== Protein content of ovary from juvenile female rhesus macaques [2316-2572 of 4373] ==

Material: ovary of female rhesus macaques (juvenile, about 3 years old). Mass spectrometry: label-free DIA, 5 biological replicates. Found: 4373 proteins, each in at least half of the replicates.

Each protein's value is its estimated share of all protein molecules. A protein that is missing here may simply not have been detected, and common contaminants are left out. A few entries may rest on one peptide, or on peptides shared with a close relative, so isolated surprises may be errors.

{"id": "NDRG3", "protein name": "NDRG family member 3", "abundance (ppm)": 24, "found in": "5/5"}
{"id": "SWAP70", "protein name": "Switch-associated protein 70", "abundance (ppm)": 24, "found in": "5/5"}
{"id": "RAB34", "protein name": "Ras-related protein Rab-34", "abundance (ppm)": 24, "found in": "5/5"}
{"id": "A0A1D5QCE9", "protein name": "", "abundance (ppm)": 24, "found in": "5/5"}
{"id": "CAND2", "protein name": "Cullin-associated NEDD8-dissociated protein 2 isoform 1", "abundance (ppm)": 24, "found in": "5/5"}
{"id": "A0A1D5QMM3", "protein name": "", "abundance (ppm)": 24, "found in": "4/5"}
{"id": "EGK_20959", "protein name": "Mammalian retrotransposon derived protein 8B", "abundance (ppm)": 24, "found in": "5/5"}
{"id": "ECPAS", "protein name": "Proteasome adapter and scaffold protein ECM29", "abundance (ppm)": 24, "found in": "5/5"}
{"id": "CRTAP", "protein name": "Cartilage-associated protein", "abundance (ppm)": 24, "found in": "5/5"}
{"id": "F6WW12", "protein name": "", "abundance (ppm)": 24, "found in": "5/5"}
{"id": "ARL8A", "protein name": "ADP-ribosylation factor-like protein 8A", "abundance (ppm)": 24, "found in": "5/5"}
{"id": "FDPS", "protein name": "Farnesyl pyrophosphate synthase", "abundance (ppm)": 24, "found in": "5/5"}
{"id": "RGN", "protein name": "Regucalcin", "abundance (ppm)": 24, "found in": "5/5"}
{"id": "FNBP1L", "protein name": "Protein Dr1", "abundance (ppm)": 23, "found in": "5/5"}
{"id": "WBP11", "protein name": "WW domain-binding protein 11", "abundance (ppm)": 23, "found in": "5/5"}
{"id": "F6PV37", "protein name": "", "abundance (ppm)": 23, "found in": "5/5"}
{"id": "NAGA", "protein name": "Alpha-galactosidase", "abundance (ppm)": 23, "found in": "5/5"}
{"id": "SETD7", "protein name": "Histone-lysine N-methyltransferase SETD7", "abundance (ppm)": 23, "found in": "5/5"}
{"id": "AP2A2", "protein name": "AP-2 complex subunit alpha", "abundance (ppm)": 23, "found in": "5/5"}
{"id": "HMGCL", "protein name": "Hydroxymethylglutaryl-CoA lyase, mitochondrial", "abundance (ppm)": 23, "found in": "5/5"}
{"id": "TRIP6", "protein name": "Thyroid hormone receptor interactor 6", "abundance (ppm)": 23, "found in": "5/5"}
{"id": "ABI2", "protein name": "Abl interactor 2", "abundance (ppm)": 23, "found in": "5/5"}
{"id": "C1H1orf50", "protein name": "Chromosome 1 C1orf50 homolog", "abundance (ppm)": 23, "found in": "5/5"}
{"id": "C1orf69", "protein name": "Putative transferase CAF17, mitochondrial", "abundance (ppm)": 23, "found in": "5/5"}
{"id": "G7NGU1", "protein name": "", "abundance (ppm)": 23, "found in": "5/5"}
{"id": "MYOF", "protein name": "Myoferlin", "abundance (ppm)": 23, "found in": "5/5"}
{"id": "GTF2A1", "protein name": "Ral transcription factor IIA subunit 1", "abundance (ppm)": 23, "found in": "5/5"}
{"id": "A0A1D5QWE6", "protein name": "", "abundance (ppm)": 23, "found in": "3/5"}
{"id": "A0A1D5Q3G2", "protein name": "", "abundance (ppm)": 23, "found in": "5/5"}
{"id": "NUP155", "protein name": "Nuclear pore complex protein Nup155", "abundance (ppm)": 23, "found in": "5/5"}
{"id": "UBLCP1", "protein name": "Ubiquitin-like domain-containing CTD phosphatase 1", "abundance (ppm)": 23, "found in": "5/5"}
{"id": "DNAJC13", "protein name": "DnaJ heat shock protein family (Hsp40) member C13", "abundance (ppm)": 23, "found in": "5/5"}
{"id": "EGK_09442", "protein name": "Endoplasmic reticulum resident protein 58", "abundance (ppm)": 23, "found in": "5/5"}
{"id": "EXOSC6", "protein name": "Exosome complex component MTR3", "abundance (ppm)": 23, "found in": "5/5"}
{"id": "A0A1D5QZV7", "protein name": "", "abundance (ppm)": 23, "found in": "5/5"}
{"id": "PAIP1", "protein name": "Polyadenylate-binding protein-interacting protein 1", "abundance (ppm)": 23, "found in": "5/5"}
{"id": "F6WHG3", "protein name": "", "abundance (ppm)": 23, "found in": "5/5"}
{"id": "SRPRB", "protein name": "Signal recognition particle receptor subunit beta", "abundance (ppm)": 23, "found in": "5/5"}
{"id": "SGCE", "protein name": "Epsilon-sarcoglycan", "abundance (ppm)": 23, "found in": "5/5"}
{"id": "ALDH16A1", "protein name": "Aldehyde dehydrogenase family 16 member A1", "abundance (ppm)": 23, "found in": "5/5"}
{"id": "AOX1", "protein name": "aldehyde oxidase", "abundance (ppm)": 23, "found in": "5/5"}
{"id": "LAMC3", "protein name": "Laminin subunit gamma-3", "abundance (ppm)": 23, "found in": "5/5"}
{"id": "PELP1", "protein name": "Proline, glutamate and leucine rich protein 1", "abundance (ppm)": 23, "found in": "5/5"}
{"id": "F7ERJ8", "protein name": "", "abundance (ppm)": 23, "found in": "5/5"}
{"id": "ARHGAP17", "protein name": "Rho GTPase-activating protein 17", "abundance (ppm)": 23, "found in": "4/5"}
{"id": "SPARC", "protein name": "SPARC", "abundance (ppm)": 23, "found in": "5/5"}
{"id": "TWF2", "protein name": "Twinfilin actin binding protein 2", "abundance (ppm)": 23, "found in": "4/5"}
{"id": "NUBP1", "protein name": "Cytosolic Fe-S cluster assembly factor NUBP1", "abundance (ppm)": 23, "found in": "5/5"}
{"id": "FOLH1B", "protein name": "Folate hydrolase 1", "abundance (ppm)": 23, "found in": "5/5"}
{"id": "F7GMQ6", "protein name": "", "abundance (ppm)": 23, "found in": "5/5"}
{"id": "F6S5A2", "protein name": "", "abundance (ppm)": 23, "found in": "5/5"}
{"id": "HOOK3", "protein name": "Protein Hook homolog 3", "abundance (ppm)": 23, "found in": "5/5"}
{"id": "PSMD12", "protein name": "26S proteasome non-ATPase regulatory subunit 12", "abundance (ppm)": 23, "found in": "5/5"}
{"id": "MAMDC2", "protein name": "MAM domain-containing protein 2", "abundance (ppm)": 23, "found in": "5/5"}
{"id": "EXOC1", "protein name": "Exocyst complex component 1", "abundance (ppm)": 23, "found in": "5/5"}
{"id": "ALDH3B1", "protein name": "Aldehyde dehydrogenase", "abundance (ppm)": 23, "found in": "5/5"}
{"id": "VPS4A", "protein name": "Beta-2-syntrophin", "abundance (ppm)": 23, "found in": "5/5"}
{"id": "TMEM11", "protein name": "Transmembrane protein 11", "abundance (ppm)": 23, "found in": "5/5"}
{"id": "C16H17orf49", "protein name": "BPTF-associated chromatin complex component 1", "abundance (ppm)": 23, "found in": "5/5"}
{"id": "EGK_12061", "protein name": "Forkhead box protein L2", "abundance (ppm)": 23, "found in": "4/5"}
{"id": "EARS2", "protein name": "Nondiscriminating glutamyl-tRNA synthetase EARS2, mitochondrial", "abundance (ppm)": 23, "found in": "5/5"}
{"id": "USP47", "protein name": "Ubiquitin carboxyl-terminal hydrolase 47", "abundance (ppm)": 23, "found in": "5/5"}
{"id": "F7B2E3", "protein name": "", "abundance (ppm)": 23, "found in": "5/5"}
{"id": "A0A1D5RAS0", "protein name": "", "abundance (ppm)": 23, "found in": "5/5"}
{"id": "A0A1D5R6H8", "protein name": "", "abundance (ppm)": 23, "found in": "5/5"}
{"id": "F7GUZ8", "protein name": "", "abundance (ppm)": 23, "found in": "5/5"}
{"id": "EGK_11226", "protein name": "Oxygen-dependent coproporphyrinogen-III oxidase, mitochondrial", "abundance (ppm)": 23, "found in": "5/5"}
{"id": "CSDE1", "protein name": "Cold shock domain-containing protein E1", "abundance (ppm)": 23, "found in": "5/5"}
{"id": "A0A1D5QP39", "protein name": "", "abundance (ppm)": 23, "found in": "5/5"}
{"id": "PDGFRB", "protein name": "Platelet-derived growth factor receptor beta", "abundance (ppm)": 23, "found in": "5/5"}
{"id": "SFXN1", "protein name": "Sidoreflexin", "abundance (ppm)": 23, "found in": "5/5"}
{"id": "A0A1D5QW29", "protein name": "", "abundance (ppm)": 23, "found in": "5/5"}
{"id": "EGFR", "protein name": "Receptor protein-tyrosine kinase", "abundance (ppm)": 23, "found in": "5/5"}
{"id": "ANK3", "protein name": "Ankyrin 3", "abundance (ppm)": 23, "found in": "5/5"}
{"id": "MRPL50", "protein name": "Large ribosomal subunit protein mL50", "abundance (ppm)": 23, "found in": "4/5"}
{"id": "A0A1D5QKP3", "protein name": "", "abundance (ppm)": 23, "found in": "5/5"}
{"id": "BOLA1", "protein name": "BolA-like protein 1", "abundance (ppm)": 23, "found in": "5/5"}
{"id": "EGK_09713", "protein name": "Asparagine--tRNA ligase, cytoplasmic", "abundance (ppm)": 23, "found in": "5/5"}
{"id": "XRCC1", "protein name": "X-ray repair cross complementing 1", "abundance (ppm)": 23, "found in": "5/5"}
{"id": "SRP72", "protein name": "Signal recognition particle 72", "abundance (ppm)": 23, "found in": "5/5"}
{"id": "CHD1L", "protein name": "Chromodomain-helicase-DNA-binding protein 1-like", "abundance (ppm)": 23, "found in": "5/5"}
{"id": "ATRN", "protein name": "Attractin", "abundance (ppm)": 23, "found in": "5/5"}
{"id": "PTGIS", "protein name": "Prostacyclin synthase", "abundance (ppm)": 23, "found in": "5/5"}
{"id": "NCSTN", "protein name": "Nicastrin", "abundance (ppm)": 23, "found in": "5/5"}
{"id": "CYP20A1", "protein name": "Cytochrome P450 family 20 subfamily A member 1", "abundance (ppm)": 23, "found in": "5/5"}
{"id": "F6YLF6", "protein name": "", "abundance (ppm)": 22, "found in": "5/5"}
{"id": "STAT5A", "protein name": "Signal transducer and activator of transcription", "abundance (ppm)": 22, "found in": "5/5"}
{"id": "SCRN1", "protein name": "Secernin-1 isoform a", "abundance (ppm)": 22, "found in": "5/5"}
{"id": "PFN2", "protein name": "Profilin", "abundance (ppm)": 22, "found in": "5/5"}
{"id": "FAM114A1", "protein name": "Family with sequence similarity 114 member A1", "abundance (ppm)": 22, "found in": "5/5"}
{"id": "F7BIY5", "protein name": "", "abundance (ppm)": 22, "found in": "4/5"}
{"id": "F6TG20", "protein name": "", "abundance (ppm)": 22, "found in": "5/5"}
{"id": "CDKN1B", "protein name": "Cyclin-dependent kinase inhibitor 1B", "abundance (ppm)": 22, "found in": "5/5"}
{"id": "RAB8B", "protein name": "small monomeric GTPase", "abundance (ppm)": 22, "found in": "5/5"}
{"id": "NEK9", "protein name": "Serine/threonine-protein kinase Nek9", "abundance (ppm)": 22, "found in": "5/5"}
{"id": "F6WYP5", "protein name": "", "abundance (ppm)": 22, "found in": "4/5"}
{"id": "WDR83OS", "protein name": "Alpha-mannosidase", "abundance (ppm)": 22, "found in": "5/5"}
{"id": "TMX3", "protein name": "Protein disulfide-isomerase TMX3", "abundance (ppm)": 22, "found in": "5/5"}
{"id": "CSTF2", "protein name": "Cleavage stimulation factor subunit 2", "abundance (ppm)": 22, "found in": "5/5"}
{"id": "CSTF2T", "protein name": "Cleavage stimulation factor subunit 2 tau variant", "abundance (ppm)": 22, "found in": "5/5"}
{"id": "MRPL46", "protein name": "Large ribosomal subunit protein mL46", "abundance (ppm)": 22, "found in": "5/5"}
{"id": "REEP5", "protein name": "Receptor expression-enhancing protein", "abundance (ppm)": 22, "found in": "5/5"}
{"id": "GLYR1", "protein name": "Cytokine-like nuclear factor N-PAC", "abundance (ppm)": 22, "found in": "5/5"}
{"id": "GPD2", "protein name": "Glycerol-3-phosphate dehydrogenase", "abundance (ppm)": 22, "found in": "5/5"}
{"id": "MYG1", "protein name": "MYG1 exonuclease", "abundance (ppm)": 22, "found in": "5/5"}
{"id": "TES", "protein name": "Testin", "abundance (ppm)": 22, "found in": "5/5"}
{"id": "SMARCA1", "protein name": "SWI/SNF related, matrix associated, actin dependent regulator of chromatin, subfamily a, member 1", "abundance (ppm)": 22, "found in": "5/5"}
{"id": "PRPF6", "protein name": "Pre-mRNA-processing factor 6", "abundance (ppm)": 22, "found in": "5/5"}
{"id": "RAB9A", "protein name": "small monomeric GTPase", "abundance (ppm)": 22, "found in": "5/5"}
{"id": "TGFBR3", "protein name": "Transforming growth factor beta receptor type 3", "abundance (ppm)": 22, "found in": "3/5"}
{"id": "NUBP2", "protein name": "NUBP iron-sulfur cluster assembly factor 2, cytosolic", "abundance (ppm)": 22, "found in": "5/5"}
{"id": "CCDC93", "protein name": "Coiled-coil domain-containing protein 93", "abundance (ppm)": 22, "found in": "5/5"}
{"id": "EGK_17531", "protein name": "Disintegrin and metalloproteinase domain-containing protein 10", "abundance (ppm)": 22, "found in": "5/5"}
{"id": "GDAP1", "protein name": "Ganglioside-induced differentiation-associated protein 1", "abundance (ppm)": 22, "found in": "5/5"}
{"id": "PTPN11", "protein name": "Tyrosine-protein phosphatase non-receptor type", "abundance (ppm)": 22, "found in": "5/5"}
{"id": "EXOC4", "protein name": "Exocyst complex component Sec8", "abundance (ppm)": 22, "found in": "5/5"}
{"id": "EGK_02132", "protein name": "Translin-associated protein X", "abundance (ppm)": 22, "found in": "4/5"}
{"id": "UCHL3", "protein name": "Ubiquitin carboxyl-terminal hydrolase", "abundance (ppm)": 22, "found in": "5/5"}
{"id": "CNOT10", "protein name": "CCR4-NOT transcription complex subunit 10", "abundance (ppm)": 22, "found in": "5/5"}
{"id": "Mamu-DRA1", "protein name": "MHC class II antigen", "abundance (ppm)": 22, "found in": "5/5"}
{"id": "CYP27A1", "protein name": "Cytochrome P450 family 27 subfamily A member 1", "abundance (ppm)": 22, "found in": "5/5"}
{"id": "OGT", "protein name": "UDP-N-acetylglucosamine--peptide N-acetylglucosaminyltransferase 110 kDa subunit", "abundance (ppm)": 22, "found in": "5/5"}
{"id": "CAMK2D", "protein name": "calcium/calmodulin-dependent protein kinase", "abundance (ppm)": 22, "found in": "5/5"}
{"id": "A0A1D5QNY9", "protein name": "", "abundance (ppm)": 22, "found in": "5/5"}
{"id": "EGK_08755", "protein name": "Cytochrome c oxidase assembly factor 3", "abundance (ppm)": 22, "found in": "4/5"}
{"id": "A0A1D5Q182", "protein name": "", "abundance (ppm)": 22, "found in": "5/5"}
{"id": "LOC714514", "protein name": "Complement C3", "abundance (ppm)": 22, "found in": "5/5"}
{"id": "ABI1", "protein name": "Abl interactor 1", "abundance (ppm)": 22, "found in": "5/5"}
{"id": "NFIX", "protein name": "Nuclear factor 1", "abundance (ppm)": 22, "found in": "5/5"}
{"id": "A0A1D5Q9A9", "protein name": "", "abundance (ppm)": 22, "found in": "5/5"}
{"id": "F7GWU2", "protein name": "", "abundance (ppm)": 22, "found in": "5/5"}
{"id": "EGK_04130", "protein name": "Thioredoxin reductase 1, cytoplasmic", "abundance (ppm)": 22, "found in": "5/5"}
{"id": "TPRKB", "protein name": "EKC/KEOPS complex subunit TPRKB", "abundance (ppm)": 22, "found in": "5/5"}
{"id": "A0A1D5RAG9", "protein name": "", "abundance (ppm)": 22, "found in": "5/5"}
{"id": "LSP1", "protein name": "Lymphocyte specific protein 1", "abundance (ppm)": 22, "found in": "5/5"}
{"id": "A0A1D5QD61", "protein name": "", "abundance (ppm)": 22, "found in": "4/5"}
{"id": "A0A1D5Q791", "protein name": "", "abundance (ppm)": 22, "found in": "5/5"}
{"id": "PBLD", "protein name": "Phenazine biosynthesis-like domain-containing protein", "abundance (ppm)": 22, "found in": "5/5"}
{"id": "VWF", "protein name": "von Willebrand factor", "abundance (ppm)": 22, "found in": "5/5"}
{"id": "UBA6", "protein name": "Ubiquitin-like modifier-activating enzyme 6", "abundance (ppm)": 22, "found in": "5/5"}
{"id": "A0A1D5Q5J0", "protein name": "", "abundance (ppm)": 22, "found in": "5/5"}
{"id": "EGK_06231", "protein name": "182 kDa tankyrase-1-binding protein", "abundance (ppm)": 22, "found in": "5/5"}
{"id": "YTHDF3", "protein name": "YTH domain-containing family protein", "abundance (ppm)": 22, "found in": "5/5"}
{"id": "SNX27", "protein name": "Sorting nexin-27", "abundance (ppm)": 22, "found in": "5/5"}
{"id": "COASY", "protein name": "Bifunctional coenzyme A synthase", "abundance (ppm)": 22, "found in": "5/5"}
{"id": "C4BPA", "protein name": "C4b-binding protein alpha chain", "abundance (ppm)": 22, "found in": "5/5"}
{"id": "ASRGL1", "protein name": "Isoaspartyl peptidase/L-asparaginase", "abundance (ppm)": 22, "found in": "5/5"}
{"id": "COL5A1", "protein name": "Collagen type V alpha 1 chain", "abundance (ppm)": 22, "found in": "5/5"}
{"id": "PTRHD1", "protein name": "peptidyl-tRNA hydrolase", "abundance (ppm)": 22, "found in": "5/5"}
{"id": "PRPF31", "protein name": "U4/U6 small nuclear ribonucleoprotein Prp31", "abundance (ppm)": 22, "found in": "5/5"}
{"id": "EGK_08737", "protein name": "Ketoreductase domain-containing protein", "abundance (ppm)": 22, "found in": "4/5"}
{"id": "GUK1", "protein name": "Guanylate kinase", "abundance (ppm)": 22, "found in": "5/5"}
{"id": "A0A1D5RK01", "protein name": "", "abundance (ppm)": 21, "found in": "5/5"}
{"id": "PITPNA", "protein name": "Phosphatidylinositol transfer protein alpha isoform", "abundance (ppm)": 21, "found in": "5/5"}
{"id": "TOM1", "protein name": "Target of myb1 membrane trafficking protein", "abundance (ppm)": 21, "found in": "5/5"}
{"id": "BCKDHB", "protein name": "3-methyl-2-oxobutanoate dehydrogenase (2-methylpropanoyl-transferring)", "abundance (ppm)": 21, "found in": "5/5"}
{"id": "ATP6V1E1", "protein name": "ATPase H+ transporting V1 subunit E1", "abundance (ppm)": 21, "found in": "5/5"}
{"id": "MTA3", "protein name": "Metastasis associated 1 family member 3", "abundance (ppm)": 21, "found in": "5/5"}
{"id": "WASF3", "protein name": "Wiskott-Aldrich syndrome protein family member", "abundance (ppm)": 21, "found in": "4/5"}
{"id": "LARS", "protein name": "Leucine--tRNA ligase, cytoplasmic", "abundance (ppm)": 21, "found in": "5/5"}
{"id": "EGK_10759", "protein name": "Vasodilator-stimulated phosphoprotein", "abundance (ppm)": 21, "found in": "5/5"}
{"id": "A0A1D5RJ26", "protein name": "", "abundance (ppm)": 21, "found in": "5/5"}
{"id": "CAV2", "protein name": "Caveolin", "abundance (ppm)": 21, "found in": "3/5"}
{"id": "EGK_02462", "protein name": "Endoplasmic reticulum-Golgi intermediate compartment protein", "abundance (ppm)": 21, "found in": "3/5"}
{"id": "COPS7A", "protein name": "COP9 signalosome complex subunit 7a", "abundance (ppm)": 21, "found in": "5/5"}
{"id": "ARSA", "protein name": "Arylsulfatase A", "abundance (ppm)": 21, "found in": "5/5"}
{"id": "PECR", "protein name": "Peroxisomal trans-2-enoyl-CoA reductase", "abundance (ppm)": 21, "found in": "4/5"}
{"id": "ADI1", "protein name": "Acireductone dioxygenase", "abundance (ppm)": 21, "found in": "5/5"}
{"id": "A0A1D5QDZ5", "protein name": "", "abundance (ppm)": 21, "found in": "5/5"}
{"id": "A0A1D5Q1G3", "protein name": "", "abundance (ppm)": 21, "found in": "5/5"}
{"id": "GNAI3", "protein name": "G protein subunit alpha i3", "abundance (ppm)": 21, "found in": "5/5"}
{"id": "AP3B1", "protein name": "AP-3 complex subunit beta", "abundance (ppm)": 21, "found in": "5/5"}
{"id": "CRBN", "protein name": "Protein cereblon", "abundance (ppm)": 21, "found in": "4/5"}
{"id": "PRPF38A", "protein name": "Pre-mRNA-splicing factor 38A", "abundance (ppm)": 21, "found in": "5/5"}
{"id": "LTBP2", "protein name": "Latent-transforming growth factor beta-binding protein 2", "abundance (ppm)": 21, "found in": "5/5"}
{"id": "F7H2U3", "protein name": "", "abundance (ppm)": 21, "found in": "4/5"}
{"id": "TMEM35A", "protein name": "Novel acetylcholine receptor chaperone", "abundance (ppm)": 21, "found in": "4/5"}
{"id": "ADSSL1", "protein name": "Adenylosuccinate synthetase isozyme 1", "abundance (ppm)": 21, "found in": "4/5"}
{"id": "H9YWU5", "protein name": "", "abundance (ppm)": 21, "found in": "5/5"}
{"id": "PRPSAP1", "protein name": "Phosphoribosyl pyrophosphate synthase-associated protein 1", "abundance (ppm)": 21, "found in": "5/5"}
{"id": "A0A1D5RB34", "protein name": "", "abundance (ppm)": 21, "found in": "5/5"}
{"id": "A0A1D5Q4Y0", "protein name": "", "abundance (ppm)": 21, "found in": "4/5"}
{"id": "PCYT2", "protein name": "ethanolamine-phosphate cytidylyltransferase", "abundance (ppm)": 21, "found in": "5/5"}
{"id": "EGK_09327", "protein name": "Importin subunit alpha", "abundance (ppm)": 21, "found in": "5/5"}
{"id": "IPO9", "protein name": "Importin 9", "abundance (ppm)": 21, "found in": "3/5"}
{"id": "A0A1D5Q699", "protein name": "", "abundance (ppm)": 21, "found in": "5/5"}
{"id": "SURF4", "protein name": "Surfeit locus protein 4", "abundance (ppm)": 21, "found in": "5/5"}
{"id": "A0A1D5QTJ7", "protein name": "", "abundance (ppm)": 21, "found in": "5/5"}
{"id": "SPNS1", "protein name": "Protein spinster homolog 1", "abundance (ppm)": 21, "found in": "5/5"}
{"id": "MCM5", "protein name": "DNA replication licensing factor MCM5", "abundance (ppm)": 21, "found in": "5/5"}
{"id": "NEIL2", "protein name": "Endonuclease 8-like 2", "abundance (ppm)": 21, "found in": "5/5"}
{"id": "PSMG3", "protein name": "Proteasome assembly chaperone 3", "abundance (ppm)": 21, "found in": "4/5"}
{"id": "F6PN74", "protein name": "", "abundance (ppm)": 21, "found in": "5/5"}
{"id": "TIA1", "protein name": "TIA1 cytotoxic granule associated RNA binding protein", "abundance (ppm)": 21, "found in": "4/5"}
{"id": "RAD50", "protein name": "DNA repair protein RAD50", "abundance (ppm)": 21, "found in": "5/5"}
{"id": "IGF2R", "protein name": "Cation-independent mannose-6-phosphate receptor", "abundance (ppm)": 21, "found in": "5/5"}
{"id": "LYRM4", "protein name": "LYR motif-containing protein 4 isoform 1", "abundance (ppm)": 21, "found in": "5/5"}
{"id": "LSM12", "protein name": "LSM12 homolog", "abundance (ppm)": 21, "found in": "5/5"}
{"id": "U2AF1", "protein name": "U2 small nuclear RNA auxiliary factor 1", "abundance (ppm)": 21, "found in": "5/5"}
{"id": "PTCD3", "protein name": "Small ribosomal subunit protein mS39", "abundance (ppm)": 21, "found in": "5/5"}
{"id": "EIF4EBP3", "protein name": "Eukaryotic translation initiation factor 4E binding protein 3", "abundance (ppm)": 21, "found in": "4/5"}
{"id": "EIF3H", "protein name": "Eukaryotic translation initiation factor 3 subunit H", "abundance (ppm)": 21, "found in": "5/5"}
{"id": "F7CWR5", "protein name": "", "abundance (ppm)": 21, "found in": "5/5"}
{"id": "POLR2D", "protein name": "DNA-directed RNA polymerase II subunit RPB4", "abundance (ppm)": 21, "found in": "5/5"}
{"id": "F7GGT6", "protein name": "", "abundance (ppm)": 21, "found in": "4/5"}
{"id": "DCTN4", "protein name": "Dynactin subunit 4", "abundance (ppm)": 21, "found in": "5/5"}
{"id": "ATP6V1C1", "protein name": "V-type proton ATPase subunit C", "abundance (ppm)": 21, "found in": "5/5"}
{"id": "A0A1D5QEX3", "protein name": "", "abundance (ppm)": 21, "found in": "5/5"}
{"id": "A0A1D5Q851", "protein name": "", "abundance (ppm)": 21, "found in": "5/5"}
{"id": "TINF2", "protein name": "Magnesium-dependent phosphatase 1", "abundance (ppm)": 21, "found in": "5/5"}
{"id": "A0A1D5QTZ3", "protein name": "", "abundance (ppm)": 21, "found in": "4/5"}
{"id": "MYBBP1A", "protein name": "MYB binding protein 1a", "abundance (ppm)": 21, "found in": "5/5"}
{"id": "TUBA1B", "protein name": "Tubulin alpha chain", "abundance (ppm)": 21, "found in": "5/5"}
{"id": "ACSS1", "protein name": "Acetyl-coenzyme A synthetase", "abundance (ppm)": 21, "found in": "5/5"}
{"id": "SNTB1", "protein name": "Beta-1-syntrophin", "abundance (ppm)": 21, "found in": "5/5"}
{"id": "F6TKK7", "protein name": "", "abundance (ppm)": 21, "found in": "5/5"}
{"id": "PLBD1", "protein name": "Phospholipase B-like", "abundance (ppm)": 21, "found in": "5/5"}
{"id": "TXNRD2", "protein name": "thioredoxin-disulfide reductase (NADPH)", "abundance (ppm)": 20, "found in": "5/5"}
{"id": "PLS1", "protein name": "Plastin 1", "abundance (ppm)": 20, "found in": "5/5"}
{"id": "NIF3L1", "protein name": "NIF3-like protein 1", "abundance (ppm)": 20, "found in": "5/5"}
{"id": "GCLC", "protein name": "Glutamate--cysteine ligase", "abundance (ppm)": 20, "found in": "5/5"}
{"id": "TMX1", "protein name": "Thioredoxin-related transmembrane protein 1", "abundance (ppm)": 20, "found in": "5/5"}
{"id": "EGK_03165", "protein name": "Tetratricopeptide repeat protein 38", "abundance (ppm)": 20, "found in": "5/5"}
{"id": "TPP2", "protein name": "Tripeptidyl-peptidase 2", "abundance (ppm)": 20, "found in": "5/5"}
{"id": "A0A1D5QM52", "protein name": "", "abundance (ppm)": 20, "found in": "5/5"}
{"id": "FECH", "protein name": "Ferrochelatase", "abundance (ppm)": 20, "found in": "4/5"}
{"id": "F6Z628", "protein name": "", "abundance (ppm)": 20, "found in": "5/5"}
{"id": "EGK_09942", "protein name": "Perilipin-4", "abundance (ppm)": 20, "found in": "5/5"}
{"id": "TNS3", "protein name": "Tensin 3", "abundance (ppm)": 20, "found in": "5/5"}
{"id": "DCTPP1", "protein name": "dCTP pyrophosphatase 1", "abundance (ppm)": 20, "found in": "5/5"}
{"id": "NUP205", "protein name": "Nucleoporin 205", "abundance (ppm)": 20, "found in": "5/5"}
{"id": "APH1A", "protein name": "Gamma-secretase subunit APH-1", "abundance (ppm)": 20, "found in": "5/5"}
{"id": "F6UW16", "protein name": "", "abundance (ppm)": 20, "found in": "5/5"}
{"id": "ACAD11", "protein name": "Acyl-CoA dehydrogenase family member 11", "abundance (ppm)": 20, "found in": "4/5"}
{"id": "A0A1D5RF14", "protein name": "", "abundance (ppm)": 20, "found in": "5/5"}
{"id": "PODXL", "protein name": "Podocalyxin", "abundance (ppm)": 20, "found in": "5/5"}
{"id": "IGFBP7", "protein name": "Insulin-like growth factor-binding protein 7", "abundance (ppm)": 20, "found in": "4/5"}
{"id": "A0A1D5QDE4", "protein name": "", "abundance (ppm)": 20, "found in": "5/5"}
{"id": "PCM1", "protein name": "Pericentriolar material 1", "abundance (ppm)": 20, "found in": "5/5"}
{"id": "WDR13", "protein name": "WD repeat-containing protein 13", "abundance (ppm)": 20, "found in": "5/5"}
{"id": "PDE12", "protein name": "2',5'-phosphodiesterase 12", "abundance (ppm)": 20, "found in": "5/5"}
{"id": "A0A1D5Q0Y6", "protein name": "", "abundance (ppm)": 20, "found in": "4/5"}
{"id": "CSNK1E", "protein name": "non-specific serine/threonine protein kinase", "abundance (ppm)": 20, "found in": "5/5"}
{"id": "ARMCX1", "protein name": "Armadillo repeat containing X-linked 1", "abundance (ppm)": 20, "found in": "5/5"}
{"id": "LOC703365", "protein name": "Heterogeneous nuclear ribonucleoprotein H2", "abundance (ppm)": 20, "found in": "5/5"}
{"id": "CHERP", "protein name": "Calcium homeostasis endoplasmic reticulum protein", "abundance (ppm)": 20, "found in": "5/5"}
{"id": "EGK_10000", "protein name": "Thyroid receptor-interacting protein 10", "abundance (ppm)": 20, "found in": "5/5"}
{"id": "HSPH1", "protein name": "Heat shock protein 105 kDa", "abundance (ppm)": 20, "found in": "5/5"}
{"id": "F6RVB4", "protein name": "", "abundance (ppm)": 20, "found in": "5/5"}
{"id": "PSTPIP2", "protein name": "Proline-serine-threonine phosphatase interacting protein 2", "abundance (ppm)": 20, "found in": "5/5"}
{"id": "CHTOP", "protein name": "Chromatin target of PRMT1", "abundance (ppm)": 20, "found in": "5/5"}
{"id": "PLXDC2", "protein name": "Plexin domain containing 2", "abundance (ppm)": 20, "found in": "5/5"}
{"id": "HEXA", "protein name": "Beta-hexosaminidase", "abundance (ppm)": 20, "found in": "5/5"}
{"id": "BIN1", "protein name": "Bridging integrator 1", "abundance (ppm)": 20, "found in": "5/5"}
{"id": "SEC24D", "protein name": "SEC24 homolog D, COPII coat complex component", "abundance (ppm)": 20, "found in": "5/5"}
{"id": "PMM2", "protein name": "Phosphomannomutase", "abundance (ppm)": 20, "found in": "5/5"}
{"id": "SARS2", "protein name": "Serine--tRNA ligase, mitochondrial", "abundance (ppm)": 20, "found in": "5/5"}